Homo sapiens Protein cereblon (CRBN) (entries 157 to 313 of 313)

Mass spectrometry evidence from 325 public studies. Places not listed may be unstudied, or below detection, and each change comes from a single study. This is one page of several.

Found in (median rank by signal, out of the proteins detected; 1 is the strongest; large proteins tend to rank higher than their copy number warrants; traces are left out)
- iPSC-derived midbrain progenitor cells; #4100 of 6700 (1 study)
- NCI-H292 cells; #3900 of 6000 (1 study)
- left atrium; #3700 of 5300 (1 study)
- HT-1080 cells; #4800 of 8900 (1 study)
- temporal cortex; #3700 of 5300 (1 study)
- renal proximal tubular epithelial cells; #4400 of 7500 (1 study)
- BT-549 cells; #4400 of 7500 (1 study)
- pancreas; #4100 of 6200 (1 study)
- SW620 cells; #4600 of 7900 (1 study)
- liver spheroids; #4000 of 5900 (1 study)
- SW1990 cells; #4300 of 7000 (1 study)
- HAP1 cells; #4400 of 7400 (6 studies, 2700 to 5700)
- NCI-H660 cells; #5000 of 9500 (1 study)
- MDA-MB-468 cells; #5400 of 11000 (1 study)
- MDA-MB-231-LM2 cells; #3900 of 5600 (1 study)
- placenta barrier model; #4400 of 7000 (1 study)
- PSN1 cells; #4900 of 8900 (1 study)
- pancreatic tumor; #4700 of 8200 (2 studies, 4400 to 5100)
- embryonic stem cells; #4900 of 9000 (3 studies, 3500 to 5700)
- NCI-H1975 cells; #4600 of 7900 (1 study)
- NB4 cells; #4000 of 6000 (1 study)
- HFFF2 cells (Homo sapiens with Human betaherpesvirus 5); #4300 of 6800 (1 study)
- TEX cells; #4300 of 6800 (1 study)
- hTERT RPE-1 cells; #4600 of 7800 (2 studies, 4300 to 4900)
- KBM-7 cells; #4600 of 7500 (1 study)
- cardiac organoids; #4300 of 6600 (1 study)
- QBI-293 cells; #4400 of 7000 (1 study)
- A375 cells; #4800 of 8000 (4 studies, 2600 to 5100)
- MEL202 R625G-DEG cells; #4700 of 7900 (1 study)
- renal proximal tubular epithelial cells (Homo sapiens with BK polyomavirus); #4600 of 7500 (1 study)
- WM239A cells; #4500 of 7200 (1 study)
- induced pluripotent stem cells; #4700 of 7800 (9 studies, middle half 4100 to 5000)
- foreskin fibroblasts; #4500 of 7200 (1 study)
- LNCaP cells; #4300 of 6300 (1 study)
- HT-29 cells; #5200 of 9100 (3 studies, 4700 to 5300)
- VCaP cells; #4600 of 7100 (1 study)
- MOLT-4 cells; #4200 of 6100 (1 study)
- kidney; #4300 of 6400 (1 study)
- skin tumor; #4400 of 6500 (1 study)
- urothelial cells; #4800 of 7500 (1 study)
- urothelial cells (Homo sapiens with BK polyomavirus); #4800 of 7500 (1 study)
- MelJuSo cells; #4500 of 6700 (1 study)
- prostate cancer organoids; #4700 of 7100 (1 study)
- HCT116 cells; #5100 of 8300 (7 studies, 3000 to 6300)
- PANC-1 cells; #4600 of 6800 (2 studies, 4100 to 5100)
- LS180 cells; #5800 of 11000 (1 study)
- MFM223 and MDA-MB-231 cells; #4700 of 6900 (1 study)
- 1BR3-hTERT cells; #4800 of 7400 (1 study)
- U2OS cells; #4800 of 7400 (3 studies, 3600 to 5100)
- dermal microvascular endothelial cells; #4500 of 6500 (1 study)
- A549-hACE2 cells; #4600 of 6700 (1 study)
- GSC456 glioblastoma stem cells; #4700 of 7000 (1 study)
- fibroblasts; #4800 of 7300 (1 study)
- A549-hACE2 cells (Homo sapiens with Severe acute respiratory syndrome coronavirus 2); #4600 of 6700 (1 study)
- T-ALL cells; #4900 of 7500 (1 study)
- OCI-Ly1 cells; #5100 of 7900 (1 study)
- KM12 cells; #4700 of 6700 (1 study)
- fibroblasts (Homo sapiens with Murine respirovirus); #4900 of 7300 (1 study)
- DAOY cells; #4800 of 7000 (1 study)
- iPSC-derived astrocytes (Homo sapiens with JC polyomavirus); #5100 of 7600 (1 study)
- GAMG cells; #5000 of 7400 (1 study)
- A2780 cells; #5000 of 7300 (1 study)
- microglia; #5000 of 7200 (1 study)
- trophectoderm-like cells; #5500 of 8600 (1 study)
- A549 cells (Homo sapiens with Influenza A virus); #5600 of 8600 (1 study)
- BLM cells; #5300 of 7700 (1 study)
- D283 Med cells; #6000 of 9600 (1 study)
- Flp-In T-REx 293 cells; #5700 of 8300 (1 study)
- COR-L24 cells; #5900 of 8500 (1 study)
- SK-MEL-28 cells; #7200 of 11000 (1 study)

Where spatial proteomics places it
- cytosol; U2OS cells, NCI-H2009 cells

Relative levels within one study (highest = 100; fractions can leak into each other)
- thyroid cancer cells 100, pleura cancer cell lines 68, breast cancer cell lines 59, haematopoietic and lymphoid cancer cell lines 58, down to upper aerodigestive tract cancer cell lines 22
- MDA-MB-157 cells 100, T47D cells 99, HCC38 cells 88, HCC1143 cells 78, down to BT-20 cells 49
- RKO cells 100, induced pluripotent stem cells 99, HT-29 cells 41
- embryoid bodies 100, embryonic stem cells 58, foreskin fibroblasts 52
- fractions of neural stem cells: cytosol 100, whole 85, nucleus 31
- MOLM-16 cells 100, NOMO-1 cells 39, K562 cells 31
- fractions of MDA-MB-231 cells: small extracellular vesicles 100, blebbisomes 56, motile vesicles 35

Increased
- human acute myeloid leukaemia cells; TGS1 knockdown vs control shRNA: 1.5× (n=3)
- human cerebral organoids derived from stem cells; day 25 vs day 0 of differentiation: 1.7× (n=4)
- human cerebral organoids derived from stem cells; day 43 vs day 0 of differentiation: 1.8× (n=4)
- human cerebral organoids derived from stem cells; day 70 vs day 0 of differentiation: 2× (n=4)
- human cerebral organoids derived from stem cells; day 120 vs day 0 of differentiation: 1.8× (n=4)
- 10-week cortical organoids differentiated from human induced pluripotent stem cells vs human induced pluripotent stem cells (UCLiOO017-A-1 line); cortical organoids (BrainPhys medium) vs undifferentiated iPSCs: 1.9× (n=3)
- human neural stem cells differentiated in culture for 14 days vs human neural stem cells in culture; 14 days of differentiation (PBS) vs undifferentiated: 1.8× (n=3)
- embryoid bodies differentiated from human hi12 iPSCs vs human hi12 induced pluripotent stem cells; embryoid bodies vs iPSCs: 1.6× (n=3)
- embryoid bodies differentiated from human H9 embryonic stem cells vs human H9 embryonic stem cells; embryoid body differentiation vs undifferentiated stem cells: 1.7× (n=3)
- human hiPSC-derived Ngn2-induced neurons vs human hiPSCs; Ngn2-induced neurons (18 days) vs hiPSCs: 2× (n=2)
- H9 human embryonic stem cells differentiating into induced neurons by NGN2 induction; day 2 vs day 0 of neuronal differentiation: 1.3× (n=2)
- H9 human embryonic stem cells differentiating into induced neurons by NGN2 induction; day 4 vs day 0 of neuronal differentiation: 1.9× (n=2)
- H9 human embryonic stem cells differentiating into induced neurons by NGN2 induction; day 6 vs day 0 of neuronal differentiation: 2× (n=2)
- H9 human embryonic stem cells differentiating into induced neurons by NGN2 induction; day 8 vs day 0 of neuronal differentiation: 2.4× (n=2); this study has 3 more such comparisons
- human iPSC-derived cells carrying doxycycline-inducible NGN2, cultured feeder-free; day 7 of neuronal induction vs undifferentiated iPSCs: 3.1× (n=3)
- human iPSC-derived cells carrying doxycycline-inducible NGN2, cultured feeder-free; day 14 of neuronal induction vs undifferentiated iPSCs: 2.9× (n=3)
- human KOLF2.1J iPSCs differentiated into neurons in culture; day 3 of neuronal differentiation vs undifferentiated iPSCs: 1.8× (n=5)
- human KOLF2.1J iPSCs differentiated into neurons in culture; day 7 of neuronal differentiation vs undifferentiated iPSCs: 2.1× (n=5)
- human KOLF2.1J iPSCs differentiated into neurons in culture; day 10 of neuronal differentiation vs undifferentiated iPSCs: 2.9× (n=5)
- human KOLF2.1J iPSCs differentiated into neurons in culture; day 14 of neuronal differentiation vs undifferentiated iPSCs: 3.1× (n=5); this study has 2 more such comparisons
- human NGN3-inducible iPSC-derived neurons (NGN3m line) differentiated in culture; day 5 vs day 0 of doxycycline-induced NGN3 differentiation: 1.6× (n=3)
- human JMSU1 bladder cancer cells; erdafitinib-resistant vs parental: 1.8× (n=3)
- lysosomes isolated by Lyso-IP from human K562 CRISPRi cells (total lysosomal extract); MYLIP knockdown vs non-targeting control: 1.4× (n=3)
- lysosomes isolated by Lyso-IP from human K562 CRISPRi cells (total lysosomal extract); ATP6V1E1 knockdown vs non-targeting control: 1.6× (n=3)
- human K562 chronic myeloid leukemia cells and their imatinib-resistant derivative ImR; imatinib-resistant ImR vs parental K562, both drug-free: 1.4× (n=4)
- immortalized human KM155C25 skeletal muscle satellite cells; differentiation day 1 (24 h) vs proliferating myoblasts (day -1): 1.4× (n=3)
- immortalized human KM155C25 skeletal muscle satellite cells; differentiation day 2 (48 h) vs proliferating myoblasts (day -1): 1.5× (n=3)
- immortalized human KM155C25 skeletal muscle satellite cells; differentiation day 3 (72 h) vs proliferating myoblasts (day -1): 1.6× (n=3)
- immortalized human KM155C25 skeletal muscle satellite cells; differentiation day 4 (96 h) vs proliferating myoblasts (day -1): 1.6× (n=3)
- human MCF7 breast cancer cells; long-term estrogen-deprived (LTED) vs parental, both serum-starved and unstimulated: 2.3× (n=3)
- human MCF7 breast cancer cells; long-term estrogen-deprived (LTED) cells in their own estrogen-free medium vs parental cells in normal medium: 2.4× (n=3)
- human MCF7 breast cancer cells; long-term estrogen deprivation vs parental regular medium: 2.2× (n=3)
- human MOLM-14 acute myeloid leukemia cells; crenolanib plus HPI-1 combination vs DMSO control: 1.6× (n=3)
- neurons differentiated from human pluripotent stem cells; fragile X syndrome vs control: quantified only in FXS (n=4)
- human ReNcell neural stem cells differentiated into neurons; day 3 vs day 0 of neuronal induction, 2D culture: 2× (n=2)
- human ReNcell neural stem cells differentiated into neurons; day 8 vs day 0 of neuronal induction, 2D culture: 2.2× (n=2)
- human ReNcell neural stem cells differentiated into neurons; day 18 vs day 0 of neuronal induction, 2D culture: 1.7× (n=2)
- human ReNcell neural stem cells differentiated into neurons; day 3 vs day 0 of neuronal induction, 3D culture: 1.5× (n=2); this study has 2 more such comparisons
- human pluripotent stem cells differentiating into cerebral organoids; 8 days vs 0 min of differentiation: 1.3× (n=4)
- human naive pluripotent stem cells differentiated in 2D culture toward trophectoderm; 2% DMSO vs N2B27 medium without DMSO: 1.7×
- human WaGa Merkel cell carcinoma cells; TA shRNA knockdown vs wild type (10 days): 2× (n=3)

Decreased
- human A375 melanoma cells; vemurafenib (24 h) vs untreated: 1.7× (n=3)
- primary B cells isolated from human peripheral blood and cultured; EBV infection (2 days) vs uninfected: 1.4× (n=3)
- primary B cells isolated from human peripheral blood and cultured; EBV infection (4 days) vs uninfected: 1.8× (n=3)
- primary B cells isolated from human peripheral blood and cultured; EBV infection (7 days) vs uninfected: 1.8× (n=3)
- primary B cells isolated from human peripheral blood and cultured; EBV infection (14 days) vs uninfected: 1.8× (n=3)
- primary B cells isolated from human peripheral blood and cultured; EBV infection (28 days) vs uninfected: 1.9× (n=3)
- frontal cortex tissue homogenates from human donors; cerebral amyloid angiopathy vs non-demented controls (Braak 0-3): 1.5× (n=5)
- human gingival fibroblasts cultured in vitro; HSV-1 infection 72 h vs 0 h: 1.7× (n=3)
- human FreeStyle 293-F (HEK293) suspension cells; AAV5 triple transfection (72 h) vs mock transfection: 2× (n=3)
- human HEK293 Flp-In T-REx cells; ATP5MG-tFT expression vs no fusion protein: quantified only in no fusion (n=4)
- human HEK293 cells; COX6B1 knockout vs wild type: 1.7× (n=3)
- human HEK293T cells; HBO1 overexpression vs empty vector: quantified only in vector control (n=3)
- human HEK293T cells; chronic heat stress 39 °C for 4 days vs 37 °C, wild type: 1.5× (n=3)
- human HEK293T cells; cPDS vs untreated: 1.6× (n=5)
- human Huh7 cells; 10 µM DUBTAC A1 (48 h) vs DMSO: 1.6× (n=3)
- human Ff-I01 iPSCs differentiated into hepatocyte-like cells in 2D culture; day 7 of differentiation vs day 0 iPSCs: 2.1× (n=3)
- human Ff-I01 iPSCs differentiated into hepatocyte-like cells in 2D culture; day 9 of differentiation vs day 0 iPSCs: 1.7× (n=3)
- human Ff-I01 iPSCs differentiated into hepatocyte-like cells in 2D culture; day 11 of differentiation vs day 0 iPSCs: 2.2× (n=3)
- human Ff-I01 iPSCs differentiated into hepatocyte-like cells in 2D culture; day 13 of differentiation vs day 0 iPSCs: 2.3× (n=3); this study has 2 more such comparisons
- human RPE1 cells arrested in G1 with palbociclib; palbociclib alone (enlarged) vs palbociclib plus Torin1 for 6 days: 1.3× (n=3)
- in vitro differentiated human SGBS adipocytes; rosiglitazone vs DMSO (8 days): 1.5× (n=3)
- in vitro differentiated human SGBS adipocytes; 10 µM TBBPS vs DMSO (8 days): 1.6× (n=4)
- human U251 glioblastoma cells; 10 µM ALGERNON (72 h) vs untreated: 2.2× (n=3)

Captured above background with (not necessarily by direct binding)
- streptavidin pull-downs of biotinylated proteins from cultured human epithelial cells expressing BioID2 constructs; BioID2-CRBN pull-down vs control: quantified only in BioID2-CRBN (n=5)
- streptavidin pull-downs of BioID-labelled proteins from human Flp-In T-REx 293 cells; PIH1D1 BioID vs EGFP BioID, with FBS: 2.5× (n=3)
- streptavidin pull-downs of BioID-labelled proteins from human Flp-In T-REx 293 cells; PIH1D1 BioID vs EGFP BioID, starvation: 2.5× (n=3)
- streptavidin pull-downs of biotinylated proteins from human HEK293 T-REx cells expressing miniTurboID-V5; PRICKLE2 miniTurboID vs miniTurboID alone: 3.7× (n=5)
- streptavidin pull-downs of biotinylated proteins from human HEK293 T-REx cells expressing miniTurboID-V5; PRICKLE3 miniTurboID vs miniTurboID alone: 4.5× (n=5)

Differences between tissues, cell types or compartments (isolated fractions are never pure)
- Homo sapiens CD4+ T cells; nucleus vs cytosol, resting cells: 4.7× lower (n=3)
- Homo sapiens CD4+ T cells; membrane/organelle fraction vs cytosol, resting cells: 2.9× lower (n=3)
- cortical brain tissue of healthy adult humans; isolated cerebral vessels vs bulk cortical tissue: 5.2× lower (n=4)
- Homo sapiens; HT-29 cells vs iPSCs: 2.2× lower (n=3)
- Homo sapiens; HUVECs vs iPSCs: 2× higher (n=3)
- extracellular vesicles from human MDA-MB-231 breast cancer cells; MoVes vs small EVs: 2.7× lower (n=3)
- human neural stem cells; nucleus vs whole cell input: 2.5× lower (n=4)
- human neural stem cells; nucleus vs cytosol: 3.1× lower (n=4)
- Homo sapiens; hSYN1::dTomato+ neurons vs SOX2::EGFP+ progenitors at day 40: 1.5× lower (n=3)
- Homo sapiens; fibroblast-like synoviocytes vs mesenchymal stromal cells: 1.7× higher (n=5)